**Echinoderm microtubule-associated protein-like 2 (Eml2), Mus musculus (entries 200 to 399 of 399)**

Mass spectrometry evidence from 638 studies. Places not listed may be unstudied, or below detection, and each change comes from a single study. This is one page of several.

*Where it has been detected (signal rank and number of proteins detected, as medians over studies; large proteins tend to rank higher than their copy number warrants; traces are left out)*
- cortex  #1900 of 4200 (3 studies, 1600 to 2400)
- prefrontal cortex  #2200 of 5600 (4 studies, 1300 to 3000)
- gonadal white adipocytes  #2500 of 7600 (1 study)
- splenic red pulp macrophages  #2300 of 6400 (1 study)
- embryonic fibroblasts  #2400 of 6400 (8 studies, middle half 2200 to 4200)
- Y1 cells  #1700 of 3400 (1 study)
- granulosa cells  #1700 of 3200 (1 study)
- pancreatic cancer organoids  #2100 of 5100 (1 study)
- cerebellum  #2300 of 5500 (9 studies, middle half 1400 to 2500)
- blastocyst  #2000 of 4300 (2 studies)
- activated splenocytes  #2200 of 5000 (1 study)
- spleen T cells  #1800 of 3300 (1 study)
- intestinal organoids  #2300 of 5300 (2 studies, 2200 to 2300)
- bone marrow-derived macrophages (Mus musculus with Mycobacterium avium)  #1400 of 2100 (1 study)
- C2C12 cells  #2500 of 6100 (2 studies, 2400 to 2600)
- cultured microglia  #2700 of 7000 (1 study)
- corpus callosum  #2300 of 5100 (2 studies, 1600 to 3000)
- cortical neurons  #2300 of 5200 (8 studies, middle half 2000 to 3100)
- MIN6 cells  #2400 of 5600 (2 studies, 1900 to 3000)
- retina  #2200 of 4800 (7 studies, 1500 to 3600)
- retinal progenitor cells  #2300 of 4700 (1 study)
- hepatocytes  #2500 of 5400 (4 studies, 980 to 4800)
- bone marrow-derived dendritic cells  #1900 of 3200 (1 study)
- posterior presomitic mesoderm  #2900 of 7400 (1 study)
- neural retina  #2700 of 6200 (2 studies, 2400 to 2900)
- T cells  #2600 of 6100 (3 studies, 1600 to 3400)
- hippocampal CA pyramidal cell layer  #2100 of 3800 (1 study)
- KPK cells  #2100 of 3700 (1 study)
- gastruloids  #2500 of 5000 (1 study)
- CD8+ T cells  #2900 of 6700 (11 studies, middle half 1400 to 3200)
- frontal cortex  #2600 of 5400 (2 studies, 2300 to 2900)
- NCU10K cells  #2200 of 3600 (1 study)
- forepaw  #2200 of 3500 (1 study)
- mIMCD-3 cells  #2600 of 5100 (2 studies, 1800 to 3500)
- neuroblastoma tumor  #3400 of 8200 (2 studies, 2400 to 4300)
- ML-1 cells  #3100 of 7000 (1 study)
- testis  #3000 of 6600 (6 studies, 2500 to 3800)
- primary neurons  #3700 of 9200 (1 study)
- anterior presomitic mesoderm  #3300 of 7500 (1 study)
- cortical cultures  #2500 of 4200 (1 study)
- inhibitory forebrain neurons  #2400 of 3800 (1 study)
- Hoxb8 progenitor cells  #2700 of 4800 (1 study)
- forebrain excitatory neurons  #2700 of 4700 (1 study)
- dentate gyrus granule cell layer  #2400 of 3700 (1 study)
- cortical cultures (Mus musculus with Human alphaherpesvirus 1)  #2600 of 4100 (1 study)
- pancreatic epithelial cells  #3100 of 5400 (1 study)
- NIH-3T3 cells  #3400 of 6800 (1 study)
- kidney medullary cells  #2700 of 4200 (1 study)
- J774A.1 cells  #3300 of 5900 (1 study)
- immortalized macrophages  #3000 of 4900 (1 study)
- neocortex  #3100 of 5100 (1 study)
- immortalized bone marrow-derived macrophages  #3200 of 5100 (3 studies, 1500 to 3500)
- spermatogonia  #3800 of 7300 (1 study)
- peritoneal macrophages  #3800 of 6800 (1 study)
- liver-recruited macrophages  #3200 of 4600 (1 study)
- somites  #4000 of 7500 (1 study)
- E0771 cells  #3600 of 6000 (1 study)
- primary myoblasts  #3600 of 6000 (1 study)
- embryonic cerebral cortex  #3800 of 6200 (2 studies, 3700 to 3900)
- calvarial osteoblasts  #3400 of 4800 (1 study)
- fibroblasts  #4300 of 7900 (1 study)
- BMA3.1A7 cells  #3600 of 5500 (1 study)
- hippocampal graft (Homo sapiens with Mus musculus)  #4300 of 7600 (1 study)
- embryo head  #4600 of 7400 (1 study)
- spinal cord stem cell cultures  #5000 of 7700 (1 study)
- mammary xenograft tumor (Homo sapiens with Mus musculus)  #5500 of 8300 (1 study)

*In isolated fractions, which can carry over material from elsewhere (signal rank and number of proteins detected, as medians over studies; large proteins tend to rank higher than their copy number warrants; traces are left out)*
- mesothelial cells, cytosol  #120 of 4200 (1 study)
- bone marrow neutrophils, neutrophil extracellular traps  #410 of 4600 (1 study)
- bone marrow, cytoplasm  #620 of 7300 (1 study)
- bone marrow neutrophils, neutrophil extracellular traps (Mus musculus with SFTS virus)  #540 of 4200 (1 study)
- skeletal muscle, cytosol  #320 of 1500 (1 study)
- brain microvessels, microvascular fragments  #870 of 9100 (1 study)
- cancer-associated fibroblasts, culture medium  #590 of 3400 (1 study)
- lung, extracellular vesicles  #680 of 3600 (1 study)
- liver, post-nuclear supernatant  #740 of 3800 (1 study)
- heart left ventricle, soluble fraction  #760 of 3800 (1 study)
- spinal cord, insoluble fraction  #780 of 3800 (1 study)
- small intestinal epithelial cells, cytosol  #990 of 4900 (1 study)
- T-cell blasts, exosomes  #810 of 3100 (1 study)
- lung, nuclear extract  #1400 of 7400 (1 study)
- mesothelial cells, membranes  #1300 of 6000 (1 study)
- heart, membranes  #1200 of 4900 (1 study)
- pluripotent stem cells, chromatin  #1300 of 5600 (1 study)
- primary myoblasts, cytoplasm  #1100 of 3800 (1 study)
- bone marrow, membranes  #1800 of 8900 (1 study)
- liver, cytoplasm  #1600 of 6600 (1 study)
- cortical neuron soma, soma  #1700 of 5800 (1 study)
- hippocampus, cytosol  #2000 of 7800 (1 study)
- cerebral cortex, cytosol  #2200 of 8200 (1 study)
- cerebral cortex, synaptoneurosomes  #2300 of 8600 (1 study)

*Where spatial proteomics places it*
- cytosol  E14TG2a cells

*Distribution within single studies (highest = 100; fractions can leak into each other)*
- right atrium 100, left atrium 74, right ventricle 56, left ventricle 36
- podocytes 100, mesangial cells 30, glomerular endothelial cells 10
- brain 100, kidney 50, liver 32
- lung 100, spleen 58, thymus 20
- skeletal muscle 100, muscle-tendon junction 35, tendon 17
- BV-2 cells 100, cultured microglia 56, microglia 21
- heart 100, large intestine 70, stomach 67, skeletal muscle 63, down to liver 18
- fractions of neural stem cells: cytosol 100, whole 51, nucleus 29
- posterior presomitic mesoderm 100, anterior presomitic mesoderm 75, somites 45
- olfactory bulb 100, tectum 47, striatum 37, septum 35, down to frontal cortex 23
- fractions of 4T1 cells: small extracellular vesicles 100, large extracellular vesicles 79, 2800 g pellet 61, motile vesicles 25, down to blebbisomes 17

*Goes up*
- trametinib plus nintedanib (3 days) vs untreated [secreted proteins in concentrated culture supernatant of mouse 9091 pancreatic cancer cells]: 1.6× (n=3)
- Elp3 knockout vs control, both with 50 nM rapamycin [mouse EPP2 pancreatic cancer cells with doxycycline-induced Cas9]: 1.6× (n=5)
- 50 nM rapamycin (40 h) vs DMSO in Ctu1 knockout cells [mouse EPP2 pancreatic cancer cells with doxycycline-induced Cas9]: 2.1× (n=5)
- 50 nM rapamycin (40 h) vs DMSO in Elp3 knockout cells [mouse EPP2 pancreatic cancer cells with doxycycline-induced Cas9]: 1.9× (n=5)
- day 4 neutrophils vs day 0 progenitors, control cells [neutrophils differentiated from mouse Hoxb8 cells for 4 days vs mouse Hoxb8 cell-derived progenitors, before differentiation]: 3.2× (n=3)
- high-fat diet-induced obesity vs chow-fed control [inguinal white adipose tissue of adult male C57BL/6J mice]: 1.5× (n=5)
- differentiated enterocyte-like state (Wnt inhibition with IWP-2) vs crypt-like state (Wnt stimulation with CHIR99021) [mini-gut organoids grown from mouse Lgr5+ intestinal stem cells in Matrigel]: 1.7× (n=3)
- differentiated (Wnt inhibition, IWP-2) vs crypt-like (Wnt stimulation, CHIR99021) [mini-gut organoids grown in Matrigel from mouse Lgr5+ intestinal stem cells]: 1.7× (n=3)
- unilateral ureteral obstruction vs sham operation [kidney of adult mice]: 2.8× (n=5)
- ethanol vs untreated, in Bbs4 knockout cells [mouse kidney medullary (KM) cells]: 2× (n=3)
- postnatal day 1 vs embryonic day 15.5, wild type [whole lenses of postnatal day 1 C57BL/6J mice vs whole lenses of embryonic day 15.5 C57BL/6J mice]: 1.5× (n=3)
- IMT vs vehicle, both on a chow diet [liver tissue of adult male C57BL/6N mice on a chow diet]: 2× (n=3)
- IMT vs vehicle, both on a high-fat diet [liver tissue of adult male C57BL/6N mice on a high-fat diet]: 1.6× (n=3)
- high-fat diet vs chow diet, both vehicle-treated [liver tissue of adult male C57BL/6N mice on a high-fat diet vs liver tissue of adult male C57BL/6N mice on a chow diet]: 1.6× (n=3)
- hepatocyte-specific Atg7 knockout vs control [cytoplasmic fraction of livers from 3-month-old C57BL/6 mice]: 1.8×
- hepatocyte Atg7 knockout with p62 S351A vs control [cytoplasmic fraction of livers from 3-month-old C57BL/6 mice]: 1.9×
- IgE, IL-4 and IL-33 vs untreated [cultured primary mouse mast cells]: 1.7× (n=4)
- tirapazamine-resistant subline (kept in 5 µM tirapazamine) vs parental line [mouse MH22a hepatoma cells]: 1.4× (n=3)
- APP NL-G-F knock-in vs wild type, 6 months old [CD11b-positive microglia isolated from cerebrum of mice]: 2× (n=3)
- APP NL-G-F knock-in vs wild type, 12 months old [CD11b-positive microglia isolated from cerebrum of mice]: 2.4× (n=3)
- CpG vs mock [MutuDC dendritic cell line from mouse]: 1.7× (n=3)
- early pachytene vs zygotene spermatocytes [sorted male germ cells from mouse testis]: 1.5× (n=3)
- 4 weeks vs 1 week of age [spleen of C57BL/6J mice]: 1.8× (n=10)
- human aromatase overexpression (AROM+) vs wild type [testis of 11-month-old male mice]: 2.1× (n=3)

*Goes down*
- angiotensin II infusion vs saline [aorta segments of adult male Apoe-/- mice]: 1.9× (n=48)
- angiotensin II infusion vs saline [aorta segments of adult male Ldlr-/- mice]: 1.7× (n=48)
- high-fat diet vs regular chow diet, 3 months [aorta of Ldlr-deficient mice]: 2.1× (n=4)
- high-fat diet vs regular chow diet, 6 months [aorta of Ldlr-deficient mice]: 1.8× (n=4)
- LmnaG609G/G609G progeria (Mmp13+/+) vs wild type [aortic arch of 10-week-old mice (formalin-fixed, paraffin-embedded)]: 1.9× (n=5)
- LPS + IL-4 stimulation vs naive [primary B cells from mouse lymph nodes, activated in culture]: 2.5× (n=3)
- activated vs naive [primary B cells from mouse lymph nodes]: 1.9× (n=3)
- LPS and IL-4 (24 h) vs naive [CD19+ B cells sorted from lymph nodes of adult C57BL/6 mice]: 2× (n=3)
- anti-CD40 + IL-4 (40 h) vs naive [B cells purified from lymph nodes of adult C57BL/6 mice]: 3× (n=3)
- anti-IgM (40 h) vs naive [B cells purified from lymph nodes of adult C57BL/6 mice]: 2.1× (n=3)
- anti-IgM + anti-CD40 (40 h) vs naive [B cells purified from lymph nodes of adult C57BL/6 mice]: 2.6× (n=3)
- anti-IgM + anti-CD40 + IL-4 (40 h) vs naive [B cells purified from lymph nodes of adult C57BL/6 mice]: 2.4× (n=3)
- anti-IgM + IL-4 (40 h) vs naive [B cells purified from lymph nodes of adult C57BL/6 mice]: 2.7× (n=3)
- Candida albicans infection (5 days) vs PBS injection [flow-sorted bone marrow neutrophils of adult mice]: 1.6× (n=3)
- CD3/CD28 activation for 24 h vs non-stimulated, empty vector [primary CD4+ T cells from mice transduced with an empty vector]: 1.6× (n=4)
- CD3/CD28 activation for 48 h vs non-stimulated, empty vector [primary CD4+ T cells from mice transduced with an empty vector]: 2.1× (n=4)
- neonatal vs normal-hearing adult [cochleae of male BALB/c mice vs cochleae of adult male BALB/c mice]: 2.6× (n=3)
- wild-type C. rodentium-attached cells (6 dpi) vs uninfected [EpCAM+ colonic epithelial cells sorted from distal colon of C57BL/6 mice]: 2.6× (n=3)
- CRM12 C. rodentium-attached cells (6 dpi) vs uninfected [EpCAM+ colonic epithelial cells sorted from distal colon of C57BL/6 mice]: 2.1× (n=3)
- CYLD-deficient vs wild-type, day 3 of reprogramming [mouse embryonic fibroblasts and early iPSC colonies during reprogramming with Yamanaka factors]: 1.8× (n=3)
- CYLD-deficient vs wild-type, day 4 of reprogramming [mouse embryonic fibroblasts and early iPSC colonies during reprogramming with Yamanaka factors]: 5.9× (n=3)
- 48 h of epiblast-like cell induction vs untreated [mouse embryonic stem cells (E14TG2a) differentiated towards epiblast-like cells]: 2× (n=4)
- 72 h of epiblast-like cell induction vs untreated [mouse embryonic stem cells (E14TG2a) differentiated towards epiblast-like cells]: 1.7× (n=4)
- serum/LIF steady state vs 2iL ground state [mouse E14Tg2a embryonic stem cells]: 2.2× (n=3)
- epiblast-like stem cells (72 h) vs 2iL ground state [mouse E14Tg2a embryonic stem cells]: 1.6× (n=3)
- 2iL to serum/LIF for 3 days vs 2iL [mouse E14Tg2a embryonic stem cells]: 2.3× (n=3)
- 2iL to serum/LIF for 7 days vs 2iL [mouse E14Tg2a embryonic stem cells]: 1.5× (n=3)
- 48 h vs 0 h [mouse embryonic stem cell-derived gastruloids]: 1.9× (n=3)
- 72 h vs 0 h [mouse embryonic stem cell-derived gastruloids]: 1.9× (n=3)
- 96 h vs 0 h [mouse embryonic stem cell-derived gastruloids]: 2.3× (n=3)
- 120 h vs 0 h [mouse embryonic stem cell-derived gastruloids]: 2.3× (n=3)
- LPS (6 h) vs untreated [immortalized mouse macrophages (wild type)]: 3.1× (n=3)
- LPS (24 h) vs untreated [immortalized mouse macrophages (wild type)]: 2.7× (n=3)
- LPS (6 h) vs untreated, in MARCKS knockout cells [immortalized mouse macrophages with CRISPR MARCKS knockout]: 2.5× (n=3)
- LPS (24 h) vs untreated, in MARCKS knockout cells [immortalized mouse macrophages with CRISPR MARCKS knockout]: 2.6× (n=3)
- wild-type Citrobacter rodentium infection vs uninfected [intestinal epithelial cells isolated from the colon of mice]: 1.9× (n=2)
- Coxiella burnetii infection vs uninfected [extracellular vesicles from J774 mouse macrophage cultures]: 1.6×
- AML1-ETO-driven vs MLL-AF9-driven leukemia [leukemia stem cell-enriched GFP+Kit+ bone marrow cells from mice transplanted with LSK cells transduced with an oncogene]: 1.8× (n=4)
- Apc/Smad4 intestinal cancer cachexia vs wild-type littermates, males [liver of C57BL/6N-background mice]: 1.3× (n=2)
- hepatocyte Tsc1 knockout with RagA GTP vs wild type [livers of adult female mice after 24 h fasting]: 1.4× (n=4)
- low arginine vs normal arginine medium, both with DMSO [mouse MBEC4 brain microvascular endothelial cells]: quantified only in DMSO control (n=3)
- Pkp2 conditional knockout vs control [right ventricle of mice]: 1.3× (n=5)
- smooth muscle-specific LRP1 knockout vs wild type [superior mesenteric artery of 14-week-old mice]: 2.3× (n=4)
- high-fat diet vs control diet [visceral white adipose tissue of adult male C57BL/6 mice]: 1.6× (n=6)

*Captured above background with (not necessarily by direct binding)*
- anti-gephyrin DARPin-hFc 27G2 pull-down vs control DARPin E3_5-hFc pull-down [pull-downs with anti-gephyrin or control binders from cortex and hippocampus lysates of adult C57BL/6J mice]: quantified only in DARPin 27G2 (n=3, technical repeats)
- APEX2 labeling vs APEX2-negative control [streptavidin pull-downs from medial forebrain bundle of adult mice with APEX2 expressed in dopaminergic neurons]: quantified only in MFB APEX2 (n=4)

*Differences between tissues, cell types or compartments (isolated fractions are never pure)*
- MoVes vs small EVs [extracellular vesicles from mouse 4T1 breast cancer cells]: 3.6× lower (n=3)
- MoVes vs large EVs [extracellular vesicles from mouse 4T1 breast cancer cells]: 3.7× lower (n=3)
- brain capillary fraction vs whole brain lysate [Mus musculus]: 2.7× lower (n=4)
- isolated brain endothelial cells vs full brain tissue [Mus musculus]: 1.5× higher (n=4)
- distal vs proximal colon epithelium [Mus musculus]: 2× higher (n=4)
- RFP-positive vs reporter-negative cells [FACS-sorted cells from mouse embryonic stem cell-derived gastruloids]: 1.9× higher (n=3)
- kidney vs brain [Mus musculus]: 2× lower (n=2)
- kidney vs liver, ZT10 [Mus musculus nuclear extract]: 2.6× higher (n=3)
- left atrium vs left ventricle [heart tissue of mice]: 2.1× higher (n=3)
- lobule layer 8 vs lobule layer 1 [hepatocytes sorted by CD73 and E-cadherin from mouse liver]: 3.3× lower (n=5)
- liver vs brain [Mus musculus]: 3.1× lower (n=2)
- liver vs brain [Mus musculus]: 1.4× lower (n=2)
- lung vs kidney [Mus musculus]: quantified only in lung (n=3)
- lung vs liver, ZT7 [Mus musculus nuclear extract]: 8.4× higher (n=3)
- lung vs liver, ZT10 [Mus musculus nuclear extract]: 3.2× higher (n=3)
- mesangial cells vs endothelial cells [Mus musculus]: 2.8× higher (n=5)
- nucleus vs cytosol [mouse neural stem cells]: 3.3× lower (n=4)
- sorted mast cells vs total peritoneal exudate cells [Mus musculus]: 11× higher (n=6)
- pDC vs cDC1 [Mus musculus]: 1.8× higher (n=4)
- podocytes vs endothelial cells [Mus musculus]: 7.2× higher (n=5)
- preCFU-E vs preMegE, both wild type [Mus musculus]: 1.7× lower (n=3)
- right atrium vs right ventricle [heart tissue of mice]: 1.6× higher (n=3)
- TIS vs parental cell lysate [Mus musculus T-cell blasts]: 3.4× higher (n=3)
- exosomes vs parental cell lysate [Mus musculus T-cell blasts]: 7.2× higher (n=3)
- TIS vs parental cell lysate [Mus musculus T-cell blasts]: 2.7× higher (n=3)
- exosomes vs parental cell lysate [Mus musculus T-cell blasts]: 7.7× higher (n=3)
- tendon vs central muscle [soleus muscle of mice, dissected into parts]: 4.6× lower (n=4)
- thymus vs spleen [Mus musculus]: 3.2× lower (n=3)